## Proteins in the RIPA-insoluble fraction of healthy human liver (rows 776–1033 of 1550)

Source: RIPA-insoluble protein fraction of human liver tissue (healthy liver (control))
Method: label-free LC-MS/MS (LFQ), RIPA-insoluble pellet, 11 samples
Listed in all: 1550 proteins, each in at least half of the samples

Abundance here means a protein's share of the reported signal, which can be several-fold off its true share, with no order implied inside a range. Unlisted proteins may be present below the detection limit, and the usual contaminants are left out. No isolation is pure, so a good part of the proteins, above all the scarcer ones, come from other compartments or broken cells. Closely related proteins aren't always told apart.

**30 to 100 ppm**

| gene | protein name | usual location |
| --- | --- | --- |
| AADAC | Arylacetamide deacetylase | endoplasmic reticulum and microsome membrane |
| AARS2 | Alanine--tRNA ligase, mitochondrial | mitochondrion |
| ABAT | 4-aminobutyrate aminotransferase, mitochondrial | mitochondrion |
| ABCD3 | ATP-binding cassette sub-family D member 3 | peroxisome |
| ABCF1 | ATP-binding cassette sub-family F member 1 | cytoplasm and nucleus |
| ABHD11 | sn-1-specific diacylglycerol lipase ABHD11 | mitochondrion |
| ABLIM3 | Actin-binding LIM protein 3 | cytoplasm |
| ACSF3 | Malonate--CoA ligase ACSF3, mitochondrial | mitochondrion |
| ACSM3 | Acyl-coenzyme A synthetase ACSM3, mitochondrial | mitochondrion |
| ACTR1A | Alpha-centractin | cytoplasm and cytoskeleton |
| ACTR1B | Beta-centractin | cytoplasm and cytoskeleton |
| ADI1 | Acireductone dioxygenase | cytoplasm and nucleus |
| AFG3L2 | Mitochondrial inner membrane m-AAA protease component AFG3L2 | mitochondrion |
| AHCY | Adenosylhomocysteinase | cytoplasm and melanosome |
| AIMP2 | Aminoacyl tRNA synthase complex-interacting multifunctional protein 2 | cytoplasm and cytosol |
| AK1 | Adenylate kinase isoenzyme 1 | cytoplasm |
| AKR1D1 | Aldo-keto reductase family 1 member D1 | cytoplasm |
| ANXA5 | Annexin A5 |  |
| ANXA7 | Annexin A7 |  |
| AP1M1 | AP-1 complex subunit mu-1 | Golgi and cytoplasmic vesicle |
| AP2M1 | AP-2 complex subunit mu | cell membrane and membrane |
| APMAP | Adipocyte plasma membrane-associated protein | membrane |
| APOH | Beta-2-glycoprotein 1 | secreted |
| ARFGAP3 | ADP-ribosylation factor GTPase-activating protein 3 | cytoplasm and Golgi |
| ARHGDIA | Rho GDP-dissociation inhibitor 1 | cytoplasm |
| ARHGEF10L | Rho guanine nucleotide exchange factor 10-like protein | cytoplasm |
| ARL8A | ADP-ribosylation factor-like protein 8A | late endosome membrane and lysosome |
| ASGR1 | Asialoglycoprotein receptor 1 | membrane and secreted |
| ASPN | Asporin | secreted and extracellular space |
| ATL3 | Atlastin-3 | endoplasmic reticulum |
| ATP1A1 | Sodium/potassium-transporting ATPase subunit alpha-1 | cell membrane and basolateral cell membrane |
| ATP2A2 | Sarcoplasmic/endoplasmic reticulum calcium ATPase 2 | endoplasmic reticulum and sarcoplasmic reticulum membrane |
| ATP5F1EP2/ATP5F1E | ATP synthase subunit epsilon-like protein, mitochondrial | mitochondrion |
| ATP5MG | ATP synthase F(0) complex subunit g, mitochondrial | mitochondrion |
| ATP5PB | ATP synthase peripheral stalk subunit b, mitochondrial | mitochondrion |
| AZGP1 | Zinc-alpha-2-glycoprotein | secreted |
| B2M | Beta-2-microglobulin | secreted and cell surface |
| BBOX1 | Gamma-butyrobetaine dioxygenase | cytoplasm |
| BCKDK | Branched-chain alpha-ketoacid dehydrogenase kinase | mitochondrion |
| BUB3 | Mitotic checkpoint protein BUB3 | nucleus and chromosome |
| C11orf54 | Ester hydrolase C11orf54 | nucleus and cytoplasm |
| C4A/C4B | Complement C4-A | secreted and synapse |
| C9 | Complement component C9 | secreted and target cell membrane |
| CA1 | Carbonic anhydrase 1 | cytoplasm |
| CAMK2G | Calcium/calmodulin-dependent protein kinase type II subunit gamma | sarcoplasmic reticulum membrane |
| CAV1 | Caveolin-1 | Golgi and cell membrane |
| CBR4 | 3-oxoacyl-[acyl-carrier-protein] reductase | mitochondrion |
| CCT2 | T-complex protein 1 subunit beta | cytoplasm |
| CCT3 | T-complex protein 1 subunit gamma | cytoplasm |
| CCT5 | T-complex protein 1 subunit epsilon | cytoplasm and cytoskeleton |
| CCT6A | T-complex protein 1 subunit zeta | cytoplasm |
| CES2 | Cocaine esterase | endoplasmic reticulum |
| CFHR1 | Complement factor H-related protein 1 | secreted |
| CFHR5 | Complement factor H-related protein 5 | secreted |
| CHMP4A | Charged multivesicular body protein 4a | cytoplasmic vesicle membrane and late endosome membrane |
| CIAO1 | Probable cytosolic iron-sulfur protein assembly protein CIAO1 | cytoplasm |
| CLPX | ATP-dependent clpX-like chaperone, mitochondrial | mitochondrion |
| COL14A1 | Collagen alpha-1(XIV) chain | secreted and extracellular space |
| COL18A1 | Collagen alpha-1(XVIII) chain | secreted and extracellular space |
| COPA | Coatomer subunit alpha | cytoplasm and Golgi |
| COPB1 | Coatomer subunit beta | cytoplasm and Golgi |
| COPB2 | Coatomer subunit beta' | cytoplasm and cytosol |
| COPG1 | Coatomer subunit gamma-1 | cytoplasm and Golgi |
| COQ5 | 2-methoxy-6-polyprenyl-1,4-benzoquinol methylase, mitochondrial | mitochondrion |
| COQ8A | Atypical kinase COQ8A, mitochondrial | mitochondrion |
| COQ9 | Ubiquinone biosynthesis protein COQ9, mitochondrial | mitochondrion |
| COX4I1 | Cytochrome c oxidase subunit 4 isoform 1, mitochondrial | mitochondrion |
| CP | Ceruloplasmin | secreted |
| CPT1A | Carnitine O-palmitoyltransferase 1, liver isoform | mitochondrion |
| CPT2 | Carnitine O-palmitoyltransferase 2, mitochondrial | mitochondrion |
| CRYAB | Alpha-crystallin B chain | cytoplasm and nucleus |
| CTH | Cystathionine gamma-lyase | cytoplasm |
| CYP2C19 | Cytochrome P450 2C19 | endoplasmic reticulum and microsome membrane |
| CYP2C8 | Cytochrome P450 2C8 | endoplasmic reticulum and microsome membrane |
| CYP2E1 | Cytochrome P450 2E1 | endoplasmic reticulum and microsome membrane |
| CYP4A11/CYP4A22 | Cytochrome P450 4A11 | endoplasmic reticulum and microsome membrane |
| DBN1 | Drebrin | cytoplasm and cell projection |
| DBNL | Drebrin-like protein | cytoplasm and cytoskeleton |
| DDAH1 | N(G),N(G)-dimethylarginine dimethylaminohydrolase 1 |  |
| DDB1 | DNA damage-binding protein 1 | cytoplasm and nucleus |
| DDT/DDTL | D-dopachrome decarboxylase | cytoplasm |
| DDX39B/DDX39A | Spliceosome RNA helicase DDX39B | nucleus and cytoplasm |
| DECR2 | Peroxisomal 2,4-dienoyl-CoA reductase [(3E)-enoyl-CoA-producing] | peroxisome |
| DHTKD1 | 2-oxoadipate dehydrogenase complex component E1 | mitochondrion |
| DLAT | Dihydrolipoyllysine-residue acetyltransferase component of pyruvate dehydrogenase complex, mitochondrial | mitochondrion |
| DMGDH | Dimethylglycine dehydrogenase, mitochondrial | mitochondrion |
| DNM2 | Dynamin-2 | cytoplasm and cytoskeleton |
| DSTN | Destrin |  |
| DTX3L | E3 ubiquitin-protein ligase DTX3L | cytoplasm and nucleus |
| DYNC1H1 | Cytoplasmic dynein 1 heavy chain 1 | cytoplasm and cytoskeleton |
| DYNLL2 | Dynein light chain 2, cytoplasmic | cytoplasm and cytoskeleton |
| EEF1B2 | Elongation factor 1-beta |  |
| EEF1D | Elongation factor 1-delta | nucleus |
| EIF1AX/EIF1AY | Eukaryotic translation initiation factor 1A, X-chromosomal | cytoplasm |
| EIF3I | Eukaryotic translation initiation factor 3 subunit I | cytoplasm |
| EMD | Emerin | nucleus |
| EPHX2 | Bifunctional epoxide hydrolase 2 | cytoplasm and peroxisome |
| EPRS1 | Bifunctional glutamate/proline--tRNA ligase | cytoplasm and cytosol |
| ERP29 | Endoplasmic reticulum resident protein 29 | endoplasmic reticulum and melanosome |
| EXOC3L4 | Exocyst complex component 3-like protein 4 |  |
| EZR | Ezrin | apical cell membrane and cell projection |
| FDPS | Farnesyl pyrophosphate synthase | cytoplasm |
| FECH | Ferrochelatase, mitochondrial | mitochondrion |
| FKBP2 | Peptidyl-prolyl cis-trans isomerase FKBP2 | endoplasmic reticulum |
| FLOT1 | Flotillin-1 | cell membrane and endosome |
| FN3K | Fructosamine-3-kinase |  |
| FUBP1 | Far upstream element-binding protein 1 | nucleus |
| FXR1 | RNA-binding protein FXR1 | cytoplasm and cytoplasmic ribonucleoprotein granule |
| GANAB | Neutral alpha-glucosidase AB | endoplasmic reticulum and Golgi |
| GCAT | 2-amino-3-ketobutyrate coenzyme A ligase, mitochondrial | mitochondrion and nucleus |
| GDI2 | Rab GDP dissociation inhibitor beta | cytoplasm and membrane |
| GLOD4 | Glyoxalase domain-containing protein 4 | mitochondrion |
| GLYATL1 | Glycine N-acyltransferase-like protein 1 |  |
| GOPC | Golgi-associated PDZ and coiled-coil motif-containing protein | cytoplasm and Golgi |
| GSPT1 | Eukaryotic peptide chain release factor GTP-binding subunit ERF3A |  |
| H1-10 | Histone H1.10 | nucleus and chromosome |
| HAAO | 3-hydroxyanthranilate 3,4-dioxygenase | cytoplasm and cytosol |
| HAGH | Hydroxyacylglutathione hydrolase, mitochondrial | mitochondrion and cytoplasm |
| HDHD5 | Haloacid dehalogenase-like hydrolase domain-containing 5 |  |
| HGD | Homogentisate 1,2-dioxygenase |  |
| HIBCH | 3-hydroxyisobutyryl-CoA hydrolase, mitochondrial | mitochondrion |
| HLA-B | HLA class I histocompatibility antigen, B alpha chain | cell membrane and endoplasmic reticulum |
| HLA-C | HLA class I histocompatibility antigen, C alpha chain | cell membrane and endoplasmic reticulum |
| HNRNPA3 | Heterogeneous nuclear ribonucleoprotein A3 | nucleus |
| HOOK1 | Protein Hook homolog 1 | cytoplasm and cytoskeleton |
| HPX | Hemopexin | secreted |
| HRG | Histidine-rich glycoprotein | secreted |
| HSD17B12 | Very-long-chain 3-oxoacyl-CoA reductase | endoplasmic reticulum |
| HYOU1 | Hypoxia up-regulated protein 1 | endoplasmic reticulum |
| IDH3A | Isocitrate dehydrogenase [NAD] subunit alpha, mitochondrial | mitochondrion |
| IDH3G | Isocitrate dehydrogenase [NAD] subunit gamma, mitochondrial | mitochondrion |
| ILK | Scaffold protein ILK | cell junction and focal adhesion |
| IQGAP1 | Ras GTPase-activating-like protein IQGAP1 | cell membrane and nucleus |
| ITIH1 | Inter-alpha-trypsin inhibitor heavy chain H1 | secreted |
| ITIH2 | Inter-alpha-trypsin inhibitor heavy chain H2 | secreted |
| KANK1 | KN motif and ankyrin repeat domain-containing protein 1 | cytoplasm and cell cortex |
| LCP1 | Plastin-2 | cytoplasm and cytoskeleton |
| LGALS3 | Galectin-3 | cytoplasm and nucleus |
| LIMS2 | LIM and senescent cell antigen-like-containing domain protein 2 | nucleus and cell junction |
| LONP1 | Lon protease homolog, mitochondrial | mitochondrion |
| LSR | Lipolysis-stimulated lipoprotein receptor | cell membrane and cell junction |
| LUC7L | Putative RNA-binding protein Luc7-like 1 |  |
| MACF1 | Microtubule-actin cross-linking factor 1, isoforms 1/2/3/4/5 | cytoplasm and cytoskeleton |
| MARCKS | Myristoylated alanine-rich C-kinase substrate | cell membrane and cytoplasm |
| MAT2B | Methionine adenosyltransferase 2 subunit beta |  |
| MBNL1 | Muscleblind-like protein 1 | nucleus and cytoplasm |
| MPC1 | Mitochondrial pyruvate carrier 1 | mitochondrion |
| MYO1D | Unconventional myosin-Id | cytoplasm and perikaryon |
| NANS | N-acetylneuraminate-9-phosphate synthase |  |
| NDUFA10 | NADH dehydrogenase [ubiquinone] 1 alpha subcomplex subunit 10, mitochondrial | mitochondrion |
| NDUFA5 | NADH dehydrogenase [ubiquinone] 1 alpha subcomplex subunit 5 | mitochondrion |
| NDUFS6 | NADH dehydrogenase [ubiquinone] iron-sulfur protein 6, mitochondrial | mitochondrion |
| NHERF1 | Na(+)/H(+) exchange regulatory cofactor NHE-RF1 | cytoplasm and apical cell membrane |
| NIPSNAP2 | Protein NipSnap homolog 2 | mitochondrion |
| NOP58 | Nucleolar protein 58 | nucleus and nucleolus |
| NUDC | Nuclear migration protein nudC | cytoplasm and cytoskeleton |
| NUDT5 | ADP-sugar pyrophosphatase | nucleus |
| OGDH | 2-oxoglutarate dehydrogenase complex component E1 | mitochondrion and nucleus |
| OGDHL | 2-oxoglutarate dehydrogenase-like, mitochondrial | mitochondrion |
| PAH | Phenylalanine-4-hydroxylase |  |
| PDHA1 | Pyruvate dehydrogenase E1 component subunit alpha, somatic form, mitochondrial | mitochondrion |
| PDHX | Pyruvate dehydrogenase protein X component, mitochondrial | mitochondrion |
| PDIA5 | Protein disulfide-isomerase A5 | endoplasmic reticulum |
| PFKP | ATP-dependent 6-phosphofructokinase, platelet type | cytoplasm |
| PGAM5 | Serine/threonine-protein phosphatase PGAM5, mitochondrial | mitochondrion |
| PHYH | Phytanoyl-CoA dioxygenase, peroxisomal | peroxisome |
| PMVK | Phosphomevalonate kinase | cytoplasm and cytosol |
| PNN | Pinin | nucleus and cell junction |
| PNPO | Pyridoxine-5'-phosphate oxidase |  |
| POLDIP2 | Polymerase delta-interacting protein 2 | mitochondrion and nucleus |
| POLR2C | DNA-directed RNA polymerase II subunit RPB3 | nucleus |
| PPP1CA | Serine/threonine-protein phosphatase PP1-alpha catalytic subunit | cytoplasm and nucleus |
| PPP1CB | Serine/threonine-protein phosphatase PP1-beta catalytic subunit | cytoplasm and nucleus |
| PPP2R2A | Serine/threonine-protein phosphatase 2A 55 kDa regulatory subunit B alpha isoform |  |
| PRELP | Prolargin | secreted and extracellular space |
| PRKAR1A | cAMP-dependent protein kinase type I-alpha regulatory subunit | cell membrane |
| PRKAR2A | cAMP-dependent protein kinase type II-alpha regulatory subunit | cytoplasm and cell membrane |
| PRKDC | DNA-dependent protein kinase catalytic subunit | nucleus and nucleolus |
| PRODH2 | Hydroxyproline dehydrogenase |  |
| PRPF40A | Pre-mRNA-processing factor 40 homolog A | nucleus |
| PSMA1 | Proteasome subunit alpha type-1 | cytoplasm and nucleus |
| PSMA2 | Proteasome subunit alpha type-2 | cytoplasm and nucleus |
| PSMA3 | Proteasome subunit alpha type-3 | cytoplasm and nucleus |
| PSMA7 | Proteasome subunit alpha type-7 | cytoplasm and nucleus |
| PSMC1 | 26S proteasome regulatory subunit 4 | cytoplasm and nucleus |
| PSMC2 | 26S proteasome regulatory subunit 7 | cytoplasm |
| PSMD1 | 26S proteasome non-ATPase regulatory subunit 1 |  |
| PSMD4 | 26S proteasome non-ATPase regulatory subunit 4 |  |
| PSPC1 | Paraspeckle component 1 | nucleus and nucleolus |
| PTGES3 | Prostaglandin E synthase 3 | cytoplasm |
| QPRT | Nicotinate-nucleotide pyrophosphorylase [carboxylating] |  |
| RAB10 | Ras-related protein Rab-10 | cytoplasmic vesicle membrane and Golgi |
| RAB18 | Ras-related protein Rab-18 | endoplasmic reticulum and Golgi |
| RAB2A | Ras-related protein Rab-2A | endoplasmic reticulum and melanosome |
| RAB8A | Ras-related protein Rab-8A | cell membrane and Golgi |
| RABL3 | Rab-like protein 3 |  |
| RAD23B | UV excision repair protein RAD23 homolog B | nucleus and cytoplasm |
| RAD50 | DNA repair protein RAD50 | nucleus and chromosome |
| RBM4/RBM4B | RNA-binding protein 4 | nucleus and nucleolus |
| RDH11 | Retinol dehydrogenase 11 | endoplasmic reticulum |
| RETN | Resistin | secreted |
| RHOA | Transforming protein RhoA | cell membrane and cytoplasm |
| RHOC | Rho-related GTP-binding protein RhoC | cell membrane and cleavage furrow |
| RNH1 | Ribonuclease inhibitor | cytoplasm and nucleus |
| RNPS1 | RNA-binding protein with serine-rich domain 1 | nucleus and cytoplasm |
| RPL37 | Large ribosomal subunit protein eL37 | cytoplasm |
| RPL4 | Large ribosomal subunit protein uL4 | cytoplasm |
| RPS17 | Small ribosomal subunit protein eS17 | cytoplasm and nucleus |
| RPS24 | Small ribosomal subunit protein eS24 | cytoplasm and nucleus |
| RPS4Y1 | Small ribosomal subunit protein eS4, Y isoform 1 |  |
| RRAS2 | Ras-related protein R-Ras2 | cell membrane and Golgi |
| RTCB | RNA-splicing ligase RtcB homolog | nucleus and cytoplasm |
| RUVBL1 | RuvB-like 1 | nucleus and nucleoplasm |
| S100A11 | Protein S100-A11 | cytoplasm and nucleus |
| SAP18 | Histone deacetylase complex subunit SAP18 | nucleus and cytoplasm |
| SAR1B | Small COPII coat GTPase SAR1B | endoplasmic reticulum and Golgi |
| SCCPDH | Saccharopine dehydrogenase-like oxidoreductase |  |
| SDS | L-serine dehydratase/L-threonine deaminase | cytoplasm |
| SEC62 | Translocation protein SEC62 | endoplasmic reticulum |
| SEPHS2 | Selenide, water dikinase 2 |  |
| SEPTIN7 | Septin-7 | cytoplasm and chromosome |
| SERPINH1 | Serpin H1 | endoplasmic reticulum |
| SF3B3 | Splicing factor 3B subunit 3 | nucleus |
| SIRT5 | NAD-dependent protein deacylase sirtuin-5, mitochondrial | mitochondrion and cytoplasm |
| SLC25A10 | Mitochondrial dicarboxylate carrier | mitochondrion |
| SLC25A15 | Mitochondrial ornithine transporter 1 | mitochondrion |
| SNRNP70 | U1 small nuclear ribonucleoprotein 70 kDa | nucleus and nucleoplasm |
| SNRPF | Small nuclear ribonucleoprotein F | cytoplasm and cytosol |
| SP100 | Nuclear autoantigen Sp-100 | nucleus and pml body |
| SPRYD4 | SPRY domain-containing protein 4 |  |
| SQOR | Sulfide:quinone oxidoreductase, mitochondrial | mitochondrion |
| SRPRA | Signal recognition particle receptor subunit alpha | endoplasmic reticulum |
| SRSF10 | Serine/arginine-rich splicing factor 10 | nucleus and cytoplasm |
| STARD10 | START domain-containing protein 10 | cell projection and cilium |
| STOML2 | Stomatin-like protein 2, mitochondrial | cell membrane and mitochondrion |
| STT3A | Dolichyl-diphosphooligosaccharide--protein glycosyltransferase subunit STT3A | endoplasmic reticulum |
| SYNCRIP | Heterogeneous nuclear ribonucleoprotein Q | cytoplasm and microsome |
| THNSL1 | Threonine synthase-like 1 |  |
| TJP2 | Tight junction protein 2 | cell junction and adherens junction |
| TLN2 | Talin-2 | cytoplasm and cell junction |
| TOLLIP | Toll-interacting protein | cytoplasm and endosome |
| TPR | Nucleoprotein TPR | nucleus and nuclear pore complex |
| TTC38 | Tetratricopeptide repeat protein 38 |  |
| TTR | Transthyretin | secreted and cytoplasm |
| TXNRD2 | Thioredoxin reductase 2, mitochondrial | mitochondrion |
| UBE2N/UBE2NL | Ubiquitin-conjugating enzyme E2 N | nucleus and cytoplasm |
| UFL1 | E3 UFM1-protein ligase 1 | endoplasmic reticulum and cytoplasm |
| UGT2B10/UGT2B11 | UDP-glucuronosyltransferase 2B10 | microsome membrane and endoplasmic reticulum |
| UQCRFS1/UQCRFS1P1 | Cytochrome b-c1 complex subunit Rieske, mitochondrial | mitochondrion |
| UROC1 | Urocanate hydratase |  |
| USO1 | General vesicular transport factor p115 | cytoplasm and cytosol |
| UTRN | Utrophin | postsynaptic cell membrane and cytoplasm |
| VAV2 | Guanine nucleotide exchange factor VAV2 |  |
| VDAC3 | Non-selective voltage-gated ion channel VDAC3 | mitochondrion and membrane |
| VPS26B | Vacuolar protein sorting-associated protein 26B | cytoplasm and membrane |
| VPS29 | Vacuolar protein sorting-associated protein 29 | cytoplasm and membrane |
| VPS4B | Vacuolar protein sorting-associated protein 4B | late endosome membrane |
| XRCC6 | X-ray repair cross-complementing protein 6 | nucleus and chromosome |